## ohr, Organic hydroperoxide resistance protein in Pseudomonas putida [Q88LR9]

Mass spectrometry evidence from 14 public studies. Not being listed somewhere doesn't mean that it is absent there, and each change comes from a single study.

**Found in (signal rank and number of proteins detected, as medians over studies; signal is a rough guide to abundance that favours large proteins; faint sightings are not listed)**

  cultured cells: #390 of 2000 (14 studies, middle half 200 to 580)

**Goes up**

  fleQ deletion vs parent strain [engineered Pseudomonas putida KT2440 strain 2162 cells]: 2× (n=4)
  gacA deletion vs parent strain [engineered Pseudomonas putida KT2440 strain 2162 cells]: 1.9× (n=4)
  p-coumarate added to D-alanine and L-malate vs D-alanine and L-malate alone [engineered Pseudomonas putida KT2440 strain grown in M9 minimal medium]: 2.5× (n=3)
  24 h vs 8 h in deepwell plates [Pseudomonas putida KT2440 engineered strain 2595]: 1.7× (n=3)
  48 h vs 8 h in deepwell plates [Pseudomonas putida KT2440 engineered strain 2595]: 2× (n=3)
  24 h vs 8 h in tubes [Pseudomonas putida KT2440 engineered strain 2595]: 1.9× (n=3)
  48 h vs 8 h in tubes [Pseudomonas putida KT2440 engineered strain 2595]: 2.8× (n=3)
  CRISPRi PP_0368+PP_0751+PP_0812+PP_0815 vs control strain [Pseudomonas putida KT2440 CRISPRi strains engineered for isoprenol production]: 1.7× (n=3)
  CRISPRi PP_0812+PP_0813+PP_0814 vs control strain [Pseudomonas putida KT2440 CRISPRi strains engineered for isoprenol production]: 2.3× (n=3)
  CRISPRi PP_0813+PP_0814+PP_0815 vs control strain [Pseudomonas putida KT2440 CRISPRi strains engineered for isoprenol production]: 2.1× (n=3)

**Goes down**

  L-malate added to D-alanine vs D-alanine alone [engineered Pseudomonas putida KT2440 strain grown in M9 minimal medium]: 3.1× (n=3)
  CRISPRi PP_0368+PP_0751+PP_4189 vs control strain [Pseudomonas putida KT2440 CRISPRi strains engineered for isoprenol production]: 1.6× (n=3)
  50 uM PQQ vs DMSO, start-phase culture [Pseudomonas putida KT2440 cells]: 2.2× (n=4)
  acetate-evolved clone vs parental strain, both grown in 100 mM acetate [genome-reduced Pseudomonas putida KT2440 SEM1.4 cells grown on acetate minimal medium]: 6.6× (n=4)
  gacA E197K and fabB L77P double mutant vs parental strain, both grown in 100 mM acetate [genome-reduced Pseudomonas putida KT2440 SEM1.4 cells grown on acetate minimal medium]: 3.5× (n=4)